== Tut1, Speckle targeted PIP5K1A-regulated poly(A) polymerase in Mus musculus ==

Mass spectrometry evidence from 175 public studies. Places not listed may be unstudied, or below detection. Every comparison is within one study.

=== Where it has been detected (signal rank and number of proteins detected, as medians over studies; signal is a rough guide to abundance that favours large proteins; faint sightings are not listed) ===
CGR8 cells  no. 1200 of 6000 (1 study)
spermatogonia  no. 1300 of 5900 (2 studies, 920 to 1600)
activated B cells  no. 1800 of 7800 (2 studies, 1700 to 1900)
activated CD4+ T cells  no. 1400 of 4600 (2 studies, 1200 to 1700)
MH22a cells  no. 1700 of 6300 (1 study)
naive CD4+ T cells  no. 1400 of 4200 (2 studies, 1300 to 1600)
forepaw  no. 1400 of 3500 (1 study)
E0771 cells  no. 1900 of 6000 (1 study)
blood progenitor cells  no. 2200 of 8300 (1 study)
ML-1 cells  no. 2100 of 7000 (1 study)
B cells  no. 2200 of 6800 (2 studies, 2100 to 2200)
spermatocytes  no. 2200 of 7000 (1 study)
naive CD8+ T cells  no. 2000 of 4700 (2 studies, 1700 to 2300)
lymph node T cells  no. 2400 of 7000 (1 study)
spleen B cells  no. 2300 of 5900 (2 studies, 2100 to 2500)
embryo head  no. 2600 of 7400 (1 study)
Th17 cells  no. 2400 of 6000 (1 study)
blastocyst  no. 2200 of 5100 (2 studies, 1900 to 2500)
Ba/F3 cells  no. 2400 of 5300 (2 studies)
gastruloids  no. 2400 of 5000 (1 study)
head  no. 2600 of 5800 (1 study)
CD8+ T cells  no. 2800 of 6700 (12 studies, middle half 2400 to 3300)
embryonic stem cells  no. 2400 of 5000 (23 studies, middle half 2300 to 2700)
testis  no. 2900 of 7200 (5 studies, 2200 to 3700)
intestinal crypts  no. 2200 of 4100 (1 study)
induced regulatory T cells  no. 2100 of 3800 (1 study)
Th2 cells  no. 3000 of 7200 (2 studies, 2200 to 3700)
immortalized bone marrow-derived macrophages  no. 2600 of 5700 (2 studies, 1900 to 3400)
anterior presomitic mesoderm  no. 3100 of 7500 (1 study)
cytotoxic T cells  no. 2900 of 6600 (5 studies, 2400 to 3800)
posterior presomitic mesoderm  no. 3100 of 7400 (1 study)
round spermatids  no. 2800 of 6100 (2 studies, 2200 to 3500)
retinal progenitor cells  no. 2500 of 4700 (1 study)
CD4+ T cells  no. 3100 of 7100 (7 studies, 1500 to 4200)
thymus  no. 3300 of 7800 (3 studies, 2400 to 4700)
NIH-3T3 cells  no. 3000 of 6800 (3 studies, 3000 to 3300)
preMegE bone marrow progenitors  no. 2400 of 4200 (1 study)
somites  no. 3200 of 7500 (1 study)
fetal liver HSPCs  no. 2300 of 3800 (1 study)
ovary  no. 2900 of 5900 (1 study)
preCFU-E bone marrow progenitors  no. 2500 of 4400 (1 study)
embryo  no. 2800 of 5400 (2 studies, 2100 to 3500)
LLC cells  no. 2800 of 5500 (1 study)
pluripotent stem cells  no. 3200 of 7000 (1 study)
MutuDC cells  no. 3100 of 6400 (1 study)
spleen  no. 3500 of 8100 (5 studies, 2400 to 5400)
kidney medullary cells  no. 2500 of 4200 (1 study)
natural killer cells  no. 2700 of 4600 (1 study)
γδT17 cells  no. 3100 of 6100 (1 study)
spleen T cells  no. 2300 of 3300 (1 study)
T cells  no. 3300 of 6800 (2 studies)
BMA3.1A7 cells  no. 3000 of 5500 (1 study)
microglia  no. 3500 of 7400 (3 studies, 2900 to 6200)
muscle stem cells  no. 3200 of 5900 (2 studies, 2700 to 3600)
BV-2 cells  no. 3600 of 7100 (2 studies, 3100 to 4100)
cortical neurons (Mus musculus with West Nile virus)  no. 3000 of 4800 (1 study)
N9 microglia  no. 3500 of 6300 (1 study)
bone marrow pro/pre-B cells  no. 2800 of 4200 (1 study)
liver endothelial cells  no. 2800 of 4100 (1 study)
bone marrow-derived macrophages  no. 4000 of 7800 (1 study)
marginal zone B cells  no. 3200 of 4900 (1 study)
splenic marginal zone B cells  no. 3200 of 4900 (1 study)
activated splenocytes  no. 3200 of 5000 (1 study)
NSC-34 cells  no. 3600 of 6300 (1 study)
Hoxb8 progenitor cells  no. 3100 of 4800 (1 study)
spinal cord macrophages  no. 4200 of 8400 (1 study)
lung fibroblasts  no. 4000 of 7100 (1 study)
small cell lung cancer cells  no. 3600 of 5700 (1 study)
colon epithelial cells  no. 3300 of 4700 (1 study)
RAW264.7 cells  no. 3800 of 6200 (1 study)
hematopoietic progenitor cells  no. 3900 of 6600 (1 study)
late 1-cell embryo  no. 3500 of 5200 (2 studies, 3200 to 3700)
cortical neurons  no. 4500 of 8600 (1 study)
LM3 cells  no. 3700 of 5800 (1 study)
J774A.1 cells  no. 3800 of 5900 (1 study)
Hepa 1-6 cells  no. 4400 of 7800 (1 study)
lung adenocarcinoma cells  no. 3700 of 5500 (1 study)
embryonic fibroblasts  no. 4200 of 6900 (7 studies, 2800 to 5400)
B16-F10 cells  no. 4400 of 7400 (1 study)
liver  no. 4200 of 6600 (11 studies, middle half 3400 to 4500)
embryonic cerebral cortex  no. 4100 of 6200 (2 studies, 3300 to 4800)
neuroblastoma tumor  no. 4700 of 8200 (2 studies, 4400 to 5100)
IMG microglial cells  no. 4800 of 7700 (2 studies, 4500 to 5100)
liver sinusoidal endothelial cells  no. 4600 of 6500 (1 study)
spinal cord stem cell cultures  no. 5000 of 7700 (1 study)
bone marrow inflammatory monocytes  no. 4700 of 6700 (1 study)
primary neurons  no. 5700 of 9200 (1 study)
kidney  no. 5600 of 8700 (2 studies, 4300 to 6800)
kidney glomerulus  no. 5700 of 8800 (1 study)
glomeruli  no. 6500 of 9700 (1 study)
brain  no. 6600 of 10000 (2 studies, 6200 to 7000)

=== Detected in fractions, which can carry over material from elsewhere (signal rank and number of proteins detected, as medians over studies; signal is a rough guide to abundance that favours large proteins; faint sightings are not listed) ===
iKras PDAC cells, RNA-bound proteins (OOPS interface)  no. 480 of 2200 (1 study)
bone marrow, cytoplasm  no. 990 of 8000 (1 study)
embryonic stem cells, nucleus  no. 1200 of 4200 (1 study)

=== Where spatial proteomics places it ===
cytoplasm (UniProt gives nucleus and nucleolus)  liver

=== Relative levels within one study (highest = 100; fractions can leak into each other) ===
blastocyst 100, morula 86, 8-cell embryo 58, late 1-cell embryo 35, down to MII oocytes 22
microglia 100, BV-2 cells 46, cultured microglia 12
fractions of neural stem cells: cytosol 100, whole 52, nucleus 14

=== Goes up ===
8-cell embryo vs 4-cell embryo — mouse oocytes and preimplantation embryos — 1.8× (n=3)
LPS + IL-4 stimulation vs naive — primary B cells from mouse lymph nodes, activated in culture — 1.9× (n=3)
blastocyst vs full-grown oocyte — blastocysts from C57BL/6J female x PWK/PhJ male mice, cultured in vitro from 8-cell embryos vs full-grown oocytes of C57BL/6J female mice — quantified only in Blastocyst (n=2)
CD3/CD28 activation for 24 h vs non-stimulated, empty vector — primary CD4+ T cells from mice transduced with an empty vector — 1.6× (n=4)
CD3/CD28 activation for 48 h vs non-stimulated, empty vector — primary CD4+ T cells from mice transduced with an empty vector — 1.5× (n=4)
oxaliplatin (25 uM, 48 h) vs vehicle — cultured dorsal root ganglion explants of adult wild-type mice — 2.2× (n=4)
day 3 vs day 0 of reprogramming, wild-type — mouse embryonic fibroblasts and early iPSC colonies during reprogramming with Yamanaka factors — 2.1× (n=3)
day 3 vs day 0 of reprogramming, CYLD-deficient — mouse embryonic fibroblasts and early iPSC colonies during reprogramming with Yamanaka factors — 1.9× (n=3)
Kras G12D induction (doxycycline 24 h) vs uninduced — RNA-crosslinked protein interface fraction (OOPS) of mouse iKras pancreatic ductal adenocarcinoma cells — 1.5× (n=6)
LPS (24 h) vs untreated, in MARCKS knockout cells — immortalized mouse macrophages with CRISPR MARCKS knockout — 1.8× (n=3)
4-OHT-induced Cdk8 deletion (Cdk8/19 knockout) vs ethanol vehicle — small intestinal organoids from VillinCreER T2 Cdk8 flox/flox Cdk19 knockout mice — 1.6× (n=3)
liver-specific Lonp1 knockout vs wild type — liver of mice — 1.8× (n=3)
CpG vs mock — MutuDC dendritic cell line from mouse — 1.5× (n=3)
valinomycin vs vehicle — mouse NIH-3T3 fibroblasts — 1.6× (n=3)
siRNA knockdown vs negative control siRNA — cultured NG2-positive pericytes from mouse skin — 4× (n=3)

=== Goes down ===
quizartinib (24 h) vs untreated — mouse Ba/F3 cells expressing FLT3-ITD with the insertion in the juxtamembrane domain — 1.9× (n=4)
quizartinib (24 h) vs untreated — mouse Ba/F3 cells expressing FLT3-ITD with the insertion in the tyrosine kinase domain — 1.7× (n=4)
PD184352 (2 uM) vs no inhibitor, both GP33-stimulated for 24 h — CD8 T cells sorted from lymph nodes of P14 TCR-transgenic mice after in vitro peptide stimulation — 1.5× (n=3)
cycloheximide vs none, during 4.5 h anti-CD3 restimulation, Usp30 knockout — in vitro activated cytotoxic T lymphocytes from mouse, maintained in IL-2 — 1.8× (n=4)
epiblast-like stem cells (72 h) vs 2iL ground state — mouse E14Tg2a embryonic stem cells — 1.7× (n=3)
120 h vs 0 h — mouse embryonic stem cell-derived gastruloids — 1.6× (n=3)
4 weeks vs 1 week of age — kidney of C57BL/6J mice — 2.2× (n=10)
high-fat diet vs normal chow diet — liver of mice — 1.6× (n=8)
32 °C vs 37 °C, both in 350 mOsm/l medium — quiescent primary lung fibroblasts from mice, grown to confluence in culture — 1.4× (n=2)
IL-4 and IL-33 vs untreated — cultured primary mouse mast cells — 1.7× (n=4)
IgE, IL-4 and IL-33 vs untreated — cultured primary mouse mast cells — 1.8× (n=4)
zygotene vs leptotene spermatocytes — sorted male germ cells from mouse testis — 1.6× (n=3)

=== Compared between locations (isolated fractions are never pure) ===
BFP-positive vs reporter-negative cells — FACS-sorted cells from mouse embryonic stem cell-derived gastruloids — 1.9× higher (n=3)
Lgr5-high cells vs Lgr5-low cells — Mus musculus — 4.4× higher (n=12)
nucleus vs whole cell input — mouse neural stem cells — 3.7× lower (n=4)
nucleus vs cytosol — mouse neural stem cells — 7.3× lower (n=4)
pDC vs cDC2 — Mus musculus — 1.7× lower (n=4)

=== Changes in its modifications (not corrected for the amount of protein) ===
S655 phosphorylation (Q8R3F9): quizartinib (24 h) vs untreated — mouse Ba/F3 cells expressing FLT3-ITD with the insertion in the juxtamembrane domain — 2.2× lower (n=4)
S655 phosphorylation (Q8R3F9): 72 h of epiblast-like cell induction vs untreated — mouse embryonic stem cells (E14TG2a) differentiated towards epiblast-like cells — 2.2× lower (n=4)
S655 phosphorylation (Q8R3F9): 4OHT induction of cRAF-ErT2 (2 h) vs non-induced, both with DMSO — Erk1-knockout, Erk2-null mouse embryonic stem cells expressing analogue-sensitive Erk2 Q103A and inducible cRAF-ErT2 — 1.3× lower (n=3)
S655 phosphorylation (Q8R3F9): pilocarpine-induced status epilepticus vs mock treatment, both 4 h after, diazepam given to both — hippocampus of adult male C57BL/6N mice — 1.3× higher (n=4)
S655 phosphorylation (Q8R3F9): Fgfr2 lacking exon 18 overexpression vs GFP — mouse NMuMG mammary epithelial cells stably expressing the indicated construct — 1.5× lower (n=4)
S672 phosphorylation (Q8R3F9): 32 °C vs 37 °C, both in 350 mOsm/l medium — quiescent primary lung fibroblasts from mice, grown to confluence in culture — 1.4× lower (n=2)
S744 phosphorylation (UID53534): 1 Gy X-rays vs unirradiated, 0.5 h after irradiation — mouse IB10 embryonic stem cells — 2.4× higher (n=6)
S744 phosphorylation (UID53534): 1 Gy X-rays vs unirradiated, 4 h after irradiation — mouse IB10 embryonic stem cells — 2× higher (n=6)
S744 phosphorylation (UID53534): 1 Gy X-rays vs unirradiated, 0.5 h after irradiation, in Xrcc5 (Ku80) knockout cells — Xrcc5 (Ku80) knockout mouse IB10 embryonic stem cells — 2.4× higher (n=4)
S744 phosphorylation (UID53534): 1 Gy X-rays vs unirradiated, 4 h after irradiation, in Xrcc5 (Ku80) knockout cells — Xrcc5 (Ku80) knockout mouse IB10 embryonic stem cells — 3.3× higher (n=4)
S744 phosphorylation (Q8R3F9): 32 °C vs 37 °C, both in 350 mOsm/l medium — quiescent primary lung fibroblasts from mice, grown to confluence in culture — 1.7× lower (n=2)